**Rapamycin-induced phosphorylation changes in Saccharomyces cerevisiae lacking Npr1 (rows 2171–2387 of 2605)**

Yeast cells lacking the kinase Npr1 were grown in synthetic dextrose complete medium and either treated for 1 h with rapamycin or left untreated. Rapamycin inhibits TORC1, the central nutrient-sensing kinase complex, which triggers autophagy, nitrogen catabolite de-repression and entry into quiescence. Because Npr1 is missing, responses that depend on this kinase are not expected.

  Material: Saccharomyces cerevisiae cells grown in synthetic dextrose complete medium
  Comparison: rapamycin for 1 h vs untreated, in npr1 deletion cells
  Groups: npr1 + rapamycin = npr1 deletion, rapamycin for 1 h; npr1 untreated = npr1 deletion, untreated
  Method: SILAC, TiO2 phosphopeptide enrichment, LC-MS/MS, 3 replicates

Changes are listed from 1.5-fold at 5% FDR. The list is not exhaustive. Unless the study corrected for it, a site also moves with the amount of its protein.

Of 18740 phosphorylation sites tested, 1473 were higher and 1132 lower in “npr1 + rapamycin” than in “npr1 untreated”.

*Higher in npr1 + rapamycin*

| Gene | Site | Protein id | Name | Factor | Replicates agreeing |
| --- | --- | --- | --- | --- | --- |
| BBC1 | T304 | P47068 | Myosin tail region-interacting protein MTI1 | 1.7× | 3/3 |
| NAB6 | S1057 | Q03735 | RNA-binding protein NAB6 | 1.7× | 3/3 |
| SCD6 | T155 | P45978 | Protein SCD6 | 1.7× | 3/3 |
| RSR1 | T230 | P13856 | Ras-related protein RSR1 | 1.7× | 2/2 |
| RPH1 | S689 | P39956 | DNA damage-responsive transcriptional repressor RPH1 | 1.7× | 3/3 |
| SNF2 | T383 | P22082 | Transcription regulatory protein SNF2 | 1.7× | 3/3 |
| PTK2 | S630 | P47116 | Serine/threonine-protein kinase PTK2/STK2 | 1.7× | 3/3 |
| KOG1 | S478 | P38873 | Target of rapamycin complex 1 subunit KOG1 | 1.7× | 3/3 |
| SAC6 | S538 | P32599 | Fimbrin | 1.7× | 3/3 |
| NRG1 | S108 | Q03125 | Transcriptional regulator NRG1 | 1.7× | 2/2 |
| CDC24 | S744 | P11433 | Cell division control protein 24 | 1.7× | 3/3 |
| SPO24 | S63 | Q3E752 | Sporulation protein 24 | 1.7× | 3/3 |
| RSF2 | S754 | P46974 | Respiration factor 2 | 1.7× | 3/3 |
| RAD52 | T411 | P06778 | DNA repair and recombination protein RAD52 | 1.7× | 2/2 |
| HSL1 | S481 | P34244 | Probable serine/threonine-protein kinase HSL1 | 1.7× | 2/2 |
| KSP1 | S476 | P38691 | Serine/threonine-protein kinase KSP1 | 1.7× | 2/2 |
| CLG1 | S431 | P35190 | PHO85 cyclin CLG1 | 1.7× | 3/3 |
| SAP185 | S566 | P40856 | SIT4-associating protein SAP185 | 1.7× | 2/2 |
| GDB1 | S647 | Q06625 | Glycogen debranching enzyme | 1.7× | 2/2 |
| GTS1 | S248 | P40956 | Protein GTS1 | 1.7× | 2/2 |
| CTR1 | T336 | P49573 | Copper transport protein CTR1 | 1.7× | 2/2 |
| TDA1 | S379 | Q03533 | Serine/threonine-protein kinase TDA1 | 1.7× | 2/2 |
| YKL023W | S155 | P36103 | Uncharacterized protein YKL023W | 1.7× | 2/2 |
| DBF2 | T350 | P22204 | Cell cycle protein kinase DBF2 | 1.7× | 3/3 |
| RPG1 | S504 | P38249 | Eukaryotic translation initiation factor 3 subunit A | 1.7× | 3/3 |
| EDC2 | S18 | P40023 | Enhancer of mRNA-decapping protein 2 | 1.7× | 3/3 |
| PGM2 | S119 | P37012 | Phosphoglucomutase 2 | 1.7× | 3/3 |
| RPH1 | S429 | P39956 | DNA damage-responsive transcriptional repressor RPH1 | 1.7× | 3/3 |
| HAL5 | S21 | P38970 | Serine/threonine-protein kinase HAL5 | 1.7× | 3/3 |
| HRK1 | S141 | Q08732 | Serine/threonine-protein kinase HRK1 | 1.7× | 3/3 |
| PBP1 | S453 | P53297 | PAB1-binding protein 1 | 1.7× | 3/3 |
| HOS4 | S133 | P40480 | Protein HOS4 | 1.7× | 2/2 |
| TAL1 | S2 | P15019 | Transaldolase | 1.7× | 3/3 |
| HSP42 | S223 | Q12329 | Heat shock protein 42 | 1.7× | 3/3 |
| XRN1 | S1480 | P22147 | 5'-3' exoribonuclease 1 | 1.7× | 3/3 |
| GPP2 | S90 | P40106 | Glycerol-1-phosphate phosphohydrolase 2 | 1.7× | 2/2 |
| FAB1 | S1627 | P34756 | 1-phosphatidylinositol 3-phosphate 5-kinase FAB1 | 1.7× | 3/3 |
| SPA2 | S906 | P23201 | Protein SPA2 | 1.7× | 3/3 |
| TPM1 | S136 | P17536 | Tropomyosin-1 | 1.7× | 2/2 |
| ENT2 | T190 | Q05785 | Epsin-2 | 1.7× | 3/3 |
| BOI1 | S216 | P38041 | BEM1-interacting protein 1 | 1.7× | 3/3 |
| HFI1 | S39 | Q12060 | SAGA complex subunit HFI1 | 1.7× | 2/2 |
| YET3 | S197 | Q07451 | Endoplasmic reticulum transmembrane protein 3 | 1.7× | 2/2 |
| SEG1 | S874 | Q04279 | Eisosome protein SEG1 | 1.7× | 3/3 |
| YHL008C | S507 | P38750 | Uncharacterized transporter YHL008C | 1.7× | 2/2 |
| MPT5 | S607 | P39016 | Suppressor protein MPT5 | 1.7× | 2/2 |
| SFB3 | S101 | P38810 | SED5-binding protein 3 | 1.7× | 3/3 |
| ECM21 | S140 | P38167 | Protein ECM21 | 1.7× | 3/3 |
| MSN4 | S319 | P33749 | Zinc finger protein MSN4 | 1.7× | 3/3 |
| UBP5 | S395 | P39944 | Ubiquitin carboxyl-terminal hydrolase 5 | 1.6× | 3/3 |
| GYL1 | S139 | Q04322 | Probable GTPase-activating protein GYL1 | 1.6× | 3/3 |
| YLR173W | T24 | Q06247 | Putative uncharacterized protein YLR173W | 1.6× | 2/2 |
| NOC2 | S677 | P39744 | Nucleolar complex protein 2 | 1.6× | 2/2 |
| FAB1 | S186 | P34756 | 1-phosphatidylinositol 3-phosphate 5-kinase FAB1 | 1.6× | 3/3 |
| HSP104 | S370 | P31539 | Heat shock protein 104 | 1.6× | 2/2 |
| ETT1 | S41 | Q08421 | Enhancer of translation termination 1 | 1.6× | 3/3 |
| RCN2 | S152 | Q12044 | Regulator of calcineurin 2 | 1.6× | 3/3 |
| QDR2 | T251 | P40474 | Quinidine resistance protein 2 | 1.6× | 3/3 |
| GCN4 | S218 | P03069 | General control transcription factor GCN4 | 1.6× | 3/3 |
| CAB1 | S265 | Q04430 | Pantothenate kinase CAB1 | 1.6× | 3/3 |
| CYR1 | S497 | P08678 | Adenylate cyclase | 1.6× | 3/3 |
| SEC26 | T895 | P41810 | Coatomer subunit beta | 1.6× | 2/2 |
| SDS24 | S524 | P38314 | Protein SDS24 | 1.6× | 3/3 |
| SMF2 | S502 | P38778 | Manganese transporter SMF2 | 1.6× | 2/2 |
| VPS74 | S22 | Q06385 | Vacuolar protein sorting-associated protein 74 | 1.6× | 3/3 |
| YPT35 | S66 | P38815 | Endosomal/vacuolar adapter protein YPT35 | 1.6× | 3/3 |
| CYR1 | T470 | P08678 | Adenylate cyclase | 1.6× | 2/2 |
| CNA1 | T438 | P23287 | Serine/threonine-protein phosphatase 2B catalytic subunit A1 | 1.6× | 2/2 |
| JIP4 | S86 | Q03361 | Uncharacterized protein JIP4 | 1.6× | 3/3 |
| ULP2 | S894 | P40537 | Ubiquitin-like-specific protease 2 | 1.6× | 2/2 |
| BDP1 | T33 | P46678 | Transcription factor TFIIIB component B'' | 1.6× | 3/3 |
| RSF2 | T665 | P46974 | Respiration factor 2 | 1.6× | 3/3 |
| SIZ1 | S624 | Q04195 | E3 SUMO-protein ligase SIZ1 | 1.6× | 3/3 |
| AVT4 | S130 | P50944 | Vacuolar amino acid transporter 4 | 1.6× | 3/3 |
| LEU1 | S533 | P07264 | 3-isopropylmalate dehydratase | 1.6× | 3/3 |
| SEC16 | S749 | P48415 | COPII coat assembly protein SEC16 | 1.6× | 2/2 |
| SPT7 | T367 | P35177 | SAGA complex subunit SPT7 | 1.6× | 2/2 |
| LSB5 | S183 | P25369 | LAS seventeen-binding protein 5 | 1.6× | 3/3 |
| SOL1 | S65 | P50278 | 6-phosphogluconolactonase-like protein 1 | 1.6× | 3/3 |
| BIT2 | S59 | P38346 | Probable target of rapamycin complex 2 subunit BIT2 | 1.6× | 3/3 |
| YNR014W | S136 | P53719 | Uncharacterized protein YNR014W | 1.6× | 3/3 |
| YLR257W | T159 | Q06146 | Uncharacterized protein YLR257W | 1.6× | 3/3 |
| PSP1 | S69 | P50896 | Protein PSP1 | 1.6× | 2/2 |
| MTR2 | T125 | P34232 | mRNA transport regulator MTR2 | 1.6× | 3/3 |
| PKC1 | S772 | P24583 | Protein kinase C-like 1 | 1.6× | 3/3 |
| TPS2 | S350 | P31688 | Trehalose-phosphatase | 1.6× | 2/2 |
| FBP26 | T150 | P32604 | Fructose-2,6-bisphosphatase | 1.6× | 2/2 |
| FKH2 | S832 | P41813 | Fork head protein homolog 2 | 1.6× | 3/3 |
| HCR1 | T75 | Q05775 | Eukaryotic translation initiation factor 3 subunit J | 1.6× | 3/3 |
| VID28 | S226 | P40547 | GID complex subunit 5 | 1.6× | 3/3 |
| TEA1 | T755 | P47988 | TY1 enhancer activator | 1.6× | 3/3 |
| DNF3 | S908 | Q12674 | Probable phospholipid-transporting ATPase DNF3 | 1.6× | 3/3 |
| TRS31 | S9 | Q03337 | Trafficking protein particle complex subunit 31 | 1.6× | 3/3 |
| RTN2 | S278 | Q12443 | Reticulon-like protein 2 | 1.6× | 3/3 |
| ALY1 | S245 | P36117 | Arrestin-related trafficking adapter 6 | 1.6× | 2/2 |
| ATG20 | S2 | Q07528 | Autophagy-related protein 20 | 1.6× | 3/3 |
| ICS2 | S124 | P38284 | Increased copper sensitivity protein 2 | 1.6× | 3/3 |
| RAX1 | S129 | Q08760 | Bud site selection protein RAX1 | 1.6× | 3/3 |
| WSC4 | S509 | P38739 | Cell wall integrity and stress response component 4 | 1.6× | 2/2 |
| CYR1 | S12 | P08678 | Adenylate cyclase | 1.6× | 2/2 |
| LDB17 | S466 | Q12342 | Protein LDB17 | 1.6× | 3/3 |
| GIP4 | S573 | P39732 | GLC7-interacting protein 4 | 1.6× | 2/2 |
| RCN2 | S160 | Q12044 | Regulator of calcineurin 2 | 1.6× | 3/3 |
| ECM21 | T87 | P38167 | Protein ECM21 | 1.6× | 2/2 |
| SMY2 | S80 | P32909 | Protein SMY2 | 1.6× | 2/2 |
| DIG1 | S168 | Q03063 | Down-regulator of invasive growth 1 | 1.6× | 3/3 |
| SEC31 | T458 | P38968 | Protein transport protein SEC31 | 1.6× | 3/3 |
| HRK1 | S664 | Q08732 | Serine/threonine-protein kinase HRK1 | 1.6× | 3/3 |
| SEC2 | S171 | P17065 | Rab guanine nucleotide exchange factor SEC2 | 1.6× | 2/2 |
| SSD1 | S492 | P24276 | Protein SSD1 | 1.6× | 3/3 |
| OPI1 | T50 | P21957 | Transcriptional repressor OPI1 | 1.6× | 2/2 |
| SYG1 | S860 | P40528 | Protein SYG1 | 1.6× | 3/3 |
| RNR3 | S806 | P21672 | Ribonucleoside-diphosphate reductase large chain 2 | 1.6× | 3/3 |
| RAD54 | T132 | P32863 | DNA repair and recombination protein RAD54 | 1.6× | 3/3 |
| LYP1 | S75 | P32487 | Lysine-specific permease | 1.6× | 3/3 |
| GIP3 | T264 | Q03016 | GLC7-interacting protein 3 | 1.6× | 3/3 |
| SLT2 | T190 | Q00772 | Mitogen-activated protein kinase SLT2/MPK1 | 1.6× | 3/3 |
| VHS3 | S198 | Q08438 | Phosphopantothenoylcysteine decarboxylase subunit VHS3 | 1.6× | 3/3 |
| LYP1 | S24 | P32487 | Lysine-specific permease | 1.6× | 3/3 |
| QDR3 | S54 | P38227 | Quinidine resistance protein 3 | 1.6× | 3/3 |
| MSN4 | T184 | P33749 | Zinc finger protein MSN4 | 1.6× | 3/3 |
| MRC1 | S184 | P25588 | Mediator of replication checkpoint protein 1 | 1.6× | 3/3 |
| DED1 | S569 | P06634 | ATP-dependent RNA helicase DED1 | 1.6× | 3/3 |
| ECM3 | S316 | Q99252 | Protein ECM3 | 1.6× | 3/3 |
| STB2 | S625 | P46679 | Protein STB2 | 1.6× | 3/3 |
| PTR2 | T598 | P32901 | Peptide transporter PTR2 | 1.6× | 2/2 |
| YMR196W | S1016 | Q04336 | Uncharacterized protein YMR196W | 1.6× | 3/3 |
| CRZ1 | T509 | P53968 | Transcriptional regulator CRZ1 | 1.6× | 2/2 |
| FES1 | S12 | P38260 | Hsp70 nucleotide exchange factor FES1 | 1.6× | 3/3 |
| XRS2 | S610 | P33301 | DNA repair protein XRS2 | 1.6× | 3/3 |
| FHL1 | S40 | P39521 | Pre-rRNA-processing protein FHL1 | 1.6× | 3/3 |
| DBP5 | S162 | P20449 | ATP-dependent RNA helicase DBP5 | 1.6× | 3/3 |
| VNX1 | T29 | P42839 | Low affinity vacuolar monovalent cation/H(+) antiporter | 1.6× | 2/2 |
| ATG22 | S278 | P25568 | Autophagy-related protein 22 | 1.6× | 3/3 |
| RNA1 | S337 | P11745 | Ran GTPase-activating protein 1 | 1.6× | 2/2 |
| SMY2 | T70 | P32909 | Protein SMY2 | 1.6× | 3/3 |
| YDR239C | S382 | Q03780 | Uncharacterized protein YDR239C | 1.6× | 3/3 |
| PBP1 | S136 | P53297 | PAB1-binding protein 1 | 1.6× | 2/2 |
| ACE2 | S328 | P21192 | Metallothionein expression activator | 1.6× | 2/2 |
| KRE6 | S148 | P32486 | Beta-glucan synthesis-associated protein KRE6 | 1.6× | 3/3 |
| HXK1 | S293 | P04806 | Hexokinase-1 | 1.6× | 3/3 |
| IML1 | S677 | P47170 | Vacuolar membrane-associated protein IML1 | 1.6× | 2/2 |
| TDA1 | S518 | Q03533 | Serine/threonine-protein kinase TDA1 | 1.6× | 3/3 |
| OAF1 | S142 | P39720 | Oleate-activated transcription factor 1 | 1.6× | 2/2 |
| GIS1 | S670 | Q03833 | Transcriptional activator/repressor GIS1 | 1.6× | 3/3 |
| GDH2 | S242 | P33327 | NAD-specific glutamate dehydrogenase | 1.6× | 3/3 |
| HBT1 | S659 | Q07653 | Protein HBT1 | 1.6× | 3/3 |
| AKL1 | S1072 | P38080 | Serine/threonine-protein kinase AKL1 | 1.6× | 3/3 |
| ICS2 | S168 | P38284 | Increased copper sensitivity protein 2 | 1.6× | 3/3 |
| ENT4 | S182 | Q07872 | Epsin-4 | 1.6× | 3/3 |
| POM33 | S2 | Q12164 | Pore membrane protein of 33 kDa | 1.6× | 3/3 |
| ASG1 | T200 | P40467 | Activator of stress genes 1 | 1.6× | 3/3 |
| SSK1 | S186 | Q07084 | Osmolarity two-component system protein SSK1 | 1.6× | 3/3 |
| VID24 | S27 | P38263 | GID complex substrate-recognition subunit 4 | 1.6× | 3/3 |
| BUD4 | S502 | P47136 | Bud site selection protein 4 | 1.6× | 3/3 |
| ABP1 | S458 | P15891 | Actin-binding protein | 1.6× | 3/3 |
| HAL5 | S473 | P38970 | Serine/threonine-protein kinase HAL5 | 1.6× | 3/3 |
| PIN3 | S52 | Q06449 | [PSI+] inducibility protein 3 | 1.6× | 3/3 |
| ORM2 | T36 | Q06144 | Protein ORM2 | 1.6× | 3/3 |
| AIM21 | T85 | P40563 | Altered inheritance of mitochondria protein 21 | 1.6× | 3/3 |
| MAD3 | S252 | P47074 | Spindle assembly checkpoint component MAD3 | 1.6× | 3/3 |
| LAS17 | S588 | Q12446 | Proline-rich protein LAS17 | 1.6× | 3/3 |
| SDH8 | S95 | P38345 | Succinate dehydrogenase assembly factor 4, mitochondrial | 1.6× | 2/2 |
| PRP28 | T53 | P23394 | Pre-mRNA-splicing ATP-dependent RNA helicase PRP28 | 1.6× | 3/3 |
| EAF6 | S96 | P47128 | Chromatin modification-related protein EAF6 | 1.6× | 2/2 |
| MSN4 | T87 | P33749 | Zinc finger protein MSN4 | 1.6× | 3/3 |
| AVT4 | S101 | P50944 | Vacuolar amino acid transporter 4 | 1.6× | 2/2 |
| SEC16 | S499 | P48415 | COPII coat assembly protein SEC16 | 1.6× | 3/3 |
| NPR3 | S456 | P38742 | Nitrogen permease regulator 3 | 1.6× | 2/2 |
| CHA4 | S6 | P43634 | Activatory protein CHA4 | 1.6× | 3/3 |

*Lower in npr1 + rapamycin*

| Gene name | Residue | Protein id | Description | Factor | Replicates agreeing |
| --- | --- | --- | --- | --- | --- |
| PUF3 | S207 | Q07807 | mRNA-binding protein PUF3 | 1.5× | 3/3 |
| MCK1 | T3 | P21965 | Protein kinase MCK1 | 1.5× | 3/3 |
| SLN1 | S758 | P39928 | Osmosensing histidine protein kinase SLN1 | 1.5× | 3/3 |
| SKG3 | T599 | Q06315 | Protein SKG3 | 1.5× | 3/3 |
| RIM15 | S1337 | P43565 | Serine/threonine-protein kinase RIM15 | 1.5× | 3/3 |
| SYG1 | S868 | P40528 | Protein SYG1 | 1.5× | 3/3 |
| SLX4 | S486 | Q12098 | Structure-specific endonuclease subunit SLX4 | 1.5× | 2/2 |
| PMA1 | S17 | P05030 | Plasma membrane ATPase 1 | 1.5× | 2/2 |
| RTT106 | S331 | P40161 | Histone chaperone RTT106 | 1.5× | 3/3 |
| RPB4 | T149 | P20433 | DNA-directed RNA polymerase II subunit RPB4 | 1.5× | 2/2 |
| LDO16 | S133 | P40219 | Lipid droplet organization protein LDO16 | 1.5× | 2/2 |
| ESF1 | T432 | Q06344 | Pre-rRNA-processing protein ESF1 | 1.5× | 3/3 |
| ELO2 | T334 | P25358 | Fatty acid elongase 2 | 1.5× | 3/3 |
| PTP3 | S305 | P40048 | Tyrosine-protein phosphatase 3 | 1.5× | 3/3 |
| SBE22 | S517 | P38814 | Protein SBE22 | 1.5× | 3/3 |
| SGO1 | S148 | Q08490 | Shugoshin | 1.5× | 2/2 |
| CLN2 | S411 | P20438 | G1/S-specific cyclin CLN2 | 1.5× | 3/3 |
| VHC1 | S1028 | P38329 | Vacuolar cation-chloride cotransporter 1 | 1.5× | 3/3 |
| NHA1 | S830 | Q99271 | Na(+)/H(+) antiporter | 1.5× | 3/3 |
| PAF1 | S426 | P38351 | RNA polymerase II-associated protein 1 | 1.5× | 3/3 |
| RRP5 | S37 | Q05022 | rRNA biogenesis protein RRP5 | 1.5× | 3/3 |
| HAA1 | S231 | Q12753 | Transcriptional activator HAA1 | 1.5× | 3/3 |
| WAR1 | S126 | Q03631 | Weak acid resistance protein 1 | 1.5× | 3/3 |
| VHS2 | S325 | P40463 | Protein VHS2 | 1.5× | 2/2 |
| ZRG17 | S16 | P53735 | Protein ZRG17 | 1.5× | 3/3 |
| ATG4 | S113 | P53867 | Cysteine protease ATG4 | 1.5× | 3/3 |
| KCC4 | S558 | P25389 | Probable serine/threonine-protein kinase KCC4 | 1.5× | 3/3 |
| STE20 | S576 | Q03497 | Serine/threonine-protein kinase STE20 | 1.5× | 3/3 |
| UME6 | S645 | P39001 | Transcriptional regulatory protein UME6 | 1.5× | 3/3 |
| BUL2 | T69 | Q03758 | Ubiquitin ligase-binding protein BUL2 | 1.5× | 2/2 |
| CBC2 | S2 | Q08920 | Nuclear cap-binding protein subunit 2 | 1.5× | 3/3 |
| BNI1 | S534 | P41832 | Protein BNI1 | 1.5× | 2/2 |
| TGL5 | Y676 | Q12043 | Triacylglycerol lipase 5 | 1.5× | 3/3 |
| RIF1 | S1567 | P29539 | Telomere length regulator protein RIF1 | 1.5× | 3/3 |
| FAR1 | S174 | P21268 | Cyclin-dependent kinase inhibitor FAR1 | 1.5× | 3/3 |
| PUF4 | S254 | P25339 | Pumilio homology domain family member 4 | 1.5× | 3/3 |
| SMF1 | S516 | P38925 | Manganese transporter SMF1 | 1.5× | 3/3 |
| SLM1 | S530 | P40485 | Phosphatidylinositol 4,5-bisphosphate-binding protein SLM1 | 1.5× | 2/2 |
| HSF1 | S655 | P10961 | Heat shock transcription factor | 1.5× | 2/2 |
| WHI5 | S169 | Q12416 | G1-specific transcriptional repressor WHI5 | 1.5× | 3/3 |
| DNA2 | S13 | P38859 | DNA replication ATP-dependent helicase/nuclease DNA2 | 1.5× | 2/2 |
| HSP26 | S47 | P15992 | Heat shock protein 26 | 1.5× | 3/3 |
| YOL098C | T195 | Q12496 | Uncharacterized protein YOL098C | 1.5× | 3/3 |
| TSC11 | T190 | P40061 | Target of rapamycin complex 2 subunit TSC11 | 1.5× | 3/3 |
| PIN4 | S655 | P34217 | RNA-binding protein PIN4 | 1.5× | 3/3 |
| YRA1 | S8 | Q12159 | RNA annealing protein YRA1 | 1.5× | 3/3 |
| CLA4 | S311 | P48562 | Serine/threonine-protein kinase CLA4 | 1.5× | 3/3 |